**Whole-cell proteome of human HEK293T cells expressing V5-tagged EGFP, unstimulated [1-313 of 4388]**

Human HEK293T cells were transfected with a doxycycline-inducible plasmid encoding V5-tagged EGFP, induced for a day and left without poly(I:C) stimulation, then lysed for total protein analysis. EGFP serves as an inert control bait in a study of TAOK2, a kinase that binds double-stranded RNA and is needed for type-I interferon induction after viral nucleic acid sensing.

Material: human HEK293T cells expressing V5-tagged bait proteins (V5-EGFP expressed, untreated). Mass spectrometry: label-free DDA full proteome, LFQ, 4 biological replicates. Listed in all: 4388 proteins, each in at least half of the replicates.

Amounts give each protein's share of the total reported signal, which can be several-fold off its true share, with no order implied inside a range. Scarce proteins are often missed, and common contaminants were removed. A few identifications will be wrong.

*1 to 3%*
ACTG1 (Actin, cytoplasmic 2); H2AC18/H2AC20 (Histone H2A type 2-A); H4C1 (Histone H4); HSP90AB1 (Heat shock protein HSP 90-beta); HSPD1 (60 kDa heat shock protein, mitochondrial).

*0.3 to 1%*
ALDOA (Fructose-bisphosphate aldolase A); ATP5F1A (ATP synthase F(1) complex subunit alpha, mitochondrial); ATP5F1B (ATP synthase F(1) complex subunit beta, mitochondrial); CLTC (Clathrin heavy chain 1); DDX21 (Nucleolar RNA helicase 2); DDX5 (Probable ATP-dependent RNA helicase DDX5); DHX9 (ATP-dependent RNA helicase A); EEF1A1 (Elongation factor 1-alpha 1); EEF2 (Elongation factor 2); EIF4A1 (Eukaryotic initiation factor 4A-I); ENO1 (Alpha-enolase); FASN (Fatty acid synthase); GAPDH (Glyceraldehyde-3-phosphate dehydrogenase); H1-2 (Histone H1.2); H2BC4 (Histone H2B type 1-C/E/F/G/I); H3C15/H3C1/H3-4/… (Histone H3.2); HNRNPA1 (Heterogeneous nuclear ribonucleoprotein A1); HNRNPA2B1 (Heterogeneous nuclear ribonucleoproteins A2/B1); HNRNPC (Heterogeneous nuclear ribonucleoproteins C1/C2); HNRNPK (Heterogeneous nuclear ribonucleoprotein K); HNRNPM (Heterogeneous nuclear ribonucleoprotein M); HNRNPU (Heterogeneous nuclear ribonucleoprotein U); HSP90AA1 (Heat shock protein HSP 90-alpha).
HSPA1B/HSPA1A (Heat shock 70 kDa protein 1B); HSPA8 (Heat shock cognate 71 kDa protein); ILF3 (Interleukin enhancer-binding factor 3); LDHA (L-lactate dehydrogenase A chain); LDHB (L-lactate dehydrogenase B chain); MATR3 (Matrin-3); NCL (Nucleolin); NME2/NME2P1 (Nucleoside diphosphate kinase B); NONO (Non-POU domain-containing octamer-binding protein); NPM1 (Nucleophosmin); PARP1 (Poly [ADP-ribose] polymerase 1); PKM (Pyruvate kinase PKM); PRKDC (DNA-dependent protein kinase catalytic subunit); RPS27A/UBB/UBC (Ubiquitin-ribosomal protein eS31 fusion protein); SFPQ (Splicing factor, proline- and glutamine-rich); SLC25A5 (ADP/ATP translocase 2); TUBA1B (Tubulin alpha-1B chain); TUBB4B (Tubulin beta-4B chain); VIM (Vimentin); YWHAE (14-3-3 protein epsilon).

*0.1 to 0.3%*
ACLY (ATP-citrate synthase); ACTC1/ACTA1/ACTA2/… (Actin, alpha cardiac muscle 1); ACTN4 (Alpha-actinin-4); AHCY (Adenosylhomocysteinase); ALDH18A1 (Delta-1-pyrroline-5-carboxylate synthase); ATIC (Bifunctional purine biosynthesis protein ATIC); ATP1A1 (Sodium/potassium-transporting ATPase subunit alpha-1); C1QBP (Complement component 1 Q subcomponent-binding protein, mitochondrial); CA2 (Carbonic anhydrase 2); CALR (Calreticulin); CANX (Calnexin); CCT2 (T-complex protein 1 subunit beta); CCT3 (T-complex protein 1 subunit gamma); CCT4 (T-complex protein 1 subunit delta); CCT5 (T-complex protein 1 subunit epsilon); CCT6A (T-complex protein 1 subunit zeta); CCT7 (T-complex protein 1 subunit eta); CCT8 (T-complex protein 1 subunit theta); CFL1 (Cofilin-1); CKB (Creatine kinase B-type); CS (Citrate synthase, mitochondrial); CSE1L (Exportin-2); DDX17 (Probable ATP-dependent RNA helicase DDX17); DDX39B (Spliceosome RNA helicase DDX39B); DDX3X (ATP-dependent RNA helicase DDX3X); DHX15 (ATP-dependent RNA helicase DHX15); DYNC1H1 (Cytoplasmic dynein 1 heavy chain 1); EEF1D (Elongation factor 1-delta); EEF1G (Elongation factor 1-gamma).
EFTUD2 (116 kDa U5 small nuclear ribonucleoprotein component); EIF3A (Eukaryotic translation initiation factor 3 subunit A); EIF4A3 (Eukaryotic initiation factor 4A-III); EIF5A/EIF5AL1 (Eukaryotic translation initiation factor 5A-1); EPRS1 (Bifunctional glutamate/proline--tRNA ligase); FBL (rRNA 2'-O-methyltransferase fibrillarin); FLNA (Filamin-A); FUS (RNA-binding protein FUS); GANAB (Neutral alpha-glucosidase AB); GOT2 (Aspartate aminotransferase, mitochondrial); GPI (Glucose-6-phosphate isomerase); H2AZ1/H2AZ2 (Histone H2A.Z); HNRNPA0 (Heterogeneous nuclear ribonucleoprotein A0); HNRNPA3 (Heterogeneous nuclear ribonucleoprotein A3); HNRNPAB (Heterogeneous nuclear ribonucleoprotein A/B); HNRNPD (Heterogeneous nuclear ribonucleoprotein D0); HNRNPDL (Heterogeneous nuclear ribonucleoprotein D-like); HNRNPH1 (Heterogeneous nuclear ribonucleoprotein H); HNRNPL (Heterogeneous nuclear ribonucleoprotein L); HNRNPR (Heterogeneous nuclear ribonucleoprotein R); HSP90B1 (Endoplasmin); HSPA4 (Heat shock 70 kDa protein 4); HSPA5 (Endoplasmic reticulum chaperone BiP); HSPA6/HSPA7 (Heat shock 70 kDa protein 6); HSPA9 (Stress-70 protein, mitochondrial); HSPE1 (10 kDa heat shock protein, mitochondrial); IGF2BP1 (Insulin-like growth factor 2 mRNA-binding protein 1); ILF2 (Interleukin enhancer-binding factor 2); IMPDH2 (Inosine-5'-monophosphate dehydrogenase 2).
KHDRBS1 (KH domain-containing, RNA-binding, signal transduction-associated protein 1); KHSRP (Far upstream element-binding protein 2); KPNB1 (Importin subunit beta-1); LMNB1 (Lamin-B1); LRPPRC (Leucine-rich PPR motif-containing protein, mitochondrial); MACROH2A1 (Core histone macro-H2A.1); MDH2 (Malate dehydrogenase, mitochondrial); MTHFD1 (C-1-tetrahydrofolate synthase, cytoplasmic); MYBBP1A (Myb-binding protein 1A); MYH10 (Myosin-10); MYH9 (Myosin-9); NOP56 (Nucleolar protein 56); P4HB (Protein disulfide-isomerase); PA2G4 (Proliferation-associated protein 2G4); PABPC1 (Polyadenylate-binding protein 1); PCBP2 (Poly(rC)-binding protein 2); PDIA3 (Protein disulfide-isomerase A3); PDIA4 (Protein disulfide-isomerase A4); PFN1 (Profilin-1); PGAM1 (Phosphoglycerate mutase 1); PGK1 (Phosphoglycerate kinase 1); PHB1 (Prohibitin 1); PHB2 (Prohibitin-2); PHGDH (D-3-phosphoglycerate dehydrogenase); PLS3 (Plastin-3); PPIA (Peptidyl-prolyl cis-trans isomerase A); PPIB (Peptidyl-prolyl cis-trans isomerase B); PRDX1 (Peroxiredoxin-1); PRDX6 (Peroxiredoxin-6).
PRPF8 (Pre-mRNA-processing-splicing factor 8); PTBP1 (Polypyrimidine tract-binding protein 1); PTMA (Prothymosin alpha); RACK1 (Small ribosomal subunit protein RACK1); RAN (GTP-binding nuclear protein Ran); RBMX (RNA-binding motif protein, X chromosome); RPL13 (Large ribosomal subunit protein eL13); RPL15 (Large ribosomal subunit protein eL15); RPL17 (Large ribosomal subunit protein uL22); RPL18 (Large ribosomal subunit protein eL18); RPL23A (Large ribosomal subunit protein uL23); RPL26 (Large ribosomal subunit protein uL24); RPL27 (Large ribosomal subunit protein eL27); RPL3 (Large ribosomal subunit protein uL3); RPL4 (Large ribosomal subunit protein uL4); RPL5 (Large ribosomal subunit protein uL18); RPL6 (Large ribosomal subunit protein eL6); RPL7 (Large ribosomal subunit protein uL30); RPL7A (Large ribosomal subunit protein eL8); RPL8 (Large ribosomal subunit protein uL2); RPLP0/RPLP0P6 (Large ribosomal subunit protein uL10); RPLP2 (Large ribosomal subunit protein P2); RPN1 (Dolichyl-diphosphooligosaccharide--protein glycosyltransferase subunit 1); RPS11 (Small ribosomal subunit protein uS17); RPS13 (Small ribosomal subunit protein uS15); RPS14 (Small ribosomal subunit protein uS11); RPS16 (Small ribosomal subunit protein uS9); RPS18 (Small ribosomal subunit protein uS13); RPS19 (Small ribosomal subunit protein eS19).
RPS2 (Small ribosomal subunit protein uS5); RPS3 (Small ribosomal subunit protein uS3); RPS3A (Small ribosomal subunit protein eS1); RPS4X (Small ribosomal subunit protein eS4, X isoform); RPS7 (Small ribosomal subunit protein eS7); RPS8 (Small ribosomal subunit protein eS8); RPS9 (Small ribosomal subunit protein uS4); RPSA (Small ribosomal subunit protein uS2); RSL1D1 (Ribosomal L1 domain-containing protein 1); SERBP1 (SERPINE1 mRNA-binding protein 1); SET (Protein SET); SF3B1 (Splicing factor 3B subunit 1); SF3B3 (Splicing factor 3B subunit 3); SHMT2 (Serine hydroxymethyltransferase, mitochondrial); SNRNP200 (U5 small nuclear ribonucleoprotein 200 kDa helicase); SPTAN1 (Spectrin alpha chain, non-erythrocytic 1); SRSF1 (Serine/arginine-rich splicing factor 1); SRSF3 (Serine/arginine-rich splicing factor 3); STIP1 (Stress-induced-phosphoprotein 1); SUPT16H (FACT complex subunit SPT16); TCP1 (T-complex protein 1 subunit alpha); TKT (Transketolase); TOP2A (DNA topoisomerase 2-alpha); TPI1 (Triosephosphate isomerase); TPR (Nucleoprotein TPR); TRAP1 (Heat shock protein 75 kDa, mitochondrial); TRIM28 (Transcription intermediary factor 1-beta); TUBB (Tubulin beta chain); TUFM (Elongation factor Tu, mitochondrial).
TXN (Thioredoxin); UBA1 (Ubiquitin-like modifier-activating enzyme 1); VCP (Transitional endoplasmic reticulum ATPase); VDAC1 (Non-selective voltage-gated ion channel VDAC1); XRCC5 (X-ray repair cross-complementing protein 5); XRCC6 (X-ray repair cross-complementing protein 6); YBX1 (Y-box-binding protein 1); YWHAZ (14-3-3 protein zeta/delta).

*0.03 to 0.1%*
ACAT1 (Acetyl-CoA acetyltransferase, mitochondrial); AIFM1 (Apoptosis-inducing factor 1, mitochondrial); AK2 (Adenylate kinase 2, mitochondrial); ALYREF (THO complex subunit 4); ARF1/ARF3 (ADP-ribosylation factor 1); BANF1 (Barrier-to-autointegration factor); BCLAF1 (Bcl-2-associated transcription factor 1); CACYBP (Calcyclin-binding protein); CALM3/CALM2/CALM1 (Calmodulin-3); CAND1 (Cullin-associated NEDD8-dissociated protein 1); CHD4 (Chromodomain-helicase-DNA-binding protein 4); DARS1 (Aspartate--tRNA ligase, cytoplasmic); DDB1 (DNA damage-binding protein 1); DDX18 (ATP-dependent RNA helicase DDX18); DPYSL5 (Dihydropyrimidinase-related protein 5); EIF4G1 (Eukaryotic translation initiation factor 4 gamma 1); ELAVL1 (ELAV-like protein 1); ERH (Enhancer of rudimentary homolog); FKBP4 (Peptidyl-prolyl cis-trans isomerase FKBP4).
FLNB (Filamin-B); GART (Trifunctional purine biosynthetic protein adenosine-3); GDI2 (Rab GDP dissociation inhibitor beta); GSTP1 (Glutathione S-transferase P); H2AX/H2AC1 (Histone H2AX); H2BC21 (Histone H2B type 2-E); HEATR1 (HEAT repeat-containing protein 1); HMGB1/HMGB1P1 (High mobility group protein B1); HNRNPF (Heterogeneous nuclear ribonucleoprotein F); HNRNPH3 (Heterogeneous nuclear ribonucleoprotein H3); HSD17B10 (3-hydroxyacyl-CoA dehydrogenase type-2); HSPH1 (Heat shock protein 105 kDa); IARS1 (Isoleucine--tRNA ligase, cytoplasmic); IMMT (MICOS complex subunit MIC60); IPO5 (Importin-5); KPNA2 (Importin subunit alpha-1); LMNA (Prelamin-A/C); LMNB2 (Lamin-B2); MIF (Macrophage migration inhibitory factor).
MKI67 (Proliferation marker protein Ki-67); MSN (Moesin); NASP (Nuclear autoantigenic sperm protein); NAT10 (RNA cytidine acetyltransferase); NOLC1 (Nucleolar and coiled-body phosphoprotein 1); NOP2 (28S rRNA (cytosine(4447)-C(5))-methyltransferase); NOP58 (Nucleolar protein 58); NPEPPS (Puromycin-sensitive aminopeptidase); NUDC (Nuclear migration protein nudC); NUMA1 (Nuclear mitotic apparatus protein 1); PARK7 (Parkinson disease protein 7); PCNA (Proliferating cell nuclear antigen); PDCD11 (Protein RRP5 homolog); PDIA6 (Protein disulfide-isomerase A6); PGRMC1 (Membrane-associated progesterone receptor component 1); PNN (Pinin); PPA1 (Inorganic pyrophosphatase); PPP2R1A (Serine/threonine-protein phosphatase 2A 65 kDa regulatory subunit A alpha isoform); PRDX2 (Peroxiredoxin-2).
PRDX3 (Thioredoxin-dependent peroxide reductase, mitochondrial); PRDX4 (Peroxiredoxin-4); PRKCSH (Glucosidase 2 subunit beta); PRPF19 (Pre-mRNA-processing factor 19); RANBP2 (E3 SUMO-protein ligase RanBP2); RANGAP1 (Ran GTPase-activating protein 1); RBBP7 (Histone-binding protein RBBP7); RBM14 (RNA-binding protein 14); RCC1 (Regulator of chromosome condensation); RPL10/RPL10L (Large ribosomal subunit protein uL16); RPL10A (Large ribosomal subunit protein uL1); RPL11 (Large ribosomal subunit protein uL5); RPL12 (Large ribosomal subunit protein uL11); RPL13A (Large ribosomal subunit protein uL13); RPL19 (Large ribosomal subunit protein eL19); RPL28 (Large ribosomal subunit protein eL28); RPL31 (Large ribosomal subunit protein eL31); RPL9 (Large ribosomal subunit protein uL6); RPN2 (Dolichyl-diphosphooligosaccharide--protein glycosyltransferase subunit 2).
RPS10 (Small ribosomal subunit protein eS10); RPS12 (Small ribosomal subunit protein eS12); RPS15 (Small ribosomal subunit protein uS19); RPS15A (Small ribosomal subunit protein uS8); RPS20 (Small ribosomal subunit protein uS10); RPS25 (Small ribosomal subunit protein eS25); RPS5 (Small ribosomal subunit protein uS7); RUVBL1 (RuvB-like 1); RUVBL2 (RuvB-like 2); SF3A1 (Splicing factor 3A subunit 1); SF3B2 (Splicing factor 3B subunit 2); SLC25A3 (Solute carrier family 25 member 3); SMARCA5 (SWI/SNF-related matrix-associated actin-dependent regulator of chromatin subfamily A member 5); SMC1A (Structural maintenance of chromosomes protein 1A); SND1 (Staphylococcal nuclease domain-containing protein 1); SNRNP70 (U1 small nuclear ribonucleoprotein 70 kDa); SNRPB/SNRPN (Small nuclear ribonucleoprotein-associated proteins B and B'); SNRPD1 (Small nuclear ribonucleoprotein Sm D1); SNRPD3 (Small nuclear ribonucleoprotein Sm D3).
SNRPF (Small nuclear ribonucleoprotein F); SPTBN1 (Spectrin beta chain, non-erythrocytic 1); SRRM2 (Serine/arginine repetitive matrix protein 2); SRSF7 (Serine/arginine-rich splicing factor 7); SSB (Lupus La protein); SSRP1 (FACT complex subunit SSRP1); ST13/ST13P5/ST13P4 (Hsc70-interacting protein); SYNCRIP (Heterogeneous nuclear ribonucleoprotein Q); TCOF1 (Treacle protein); THRAP3 (Thyroid hormone receptor-associated protein 3); TLN1 (Talin-1); TOP1 (DNA topoisomerase 1); TPM3 (Tropomyosin alpha-3 chain); VDAC2 (Non-selective voltage-gated ion channel VDAC2); XPO1 (Exportin-1); YARS1 (Tyrosine--tRNA ligase, cytoplasmic); YWHAB (14-3-3 protein beta/alpha).

The most abundant proteins are the usual core of a fast-growing cultured cell line: cytoplasmic actin, core and linker histones, heat shock chaperones, heterogeneous nuclear ribonucleoproteins, translation elongation factors and glycolytic enzymes.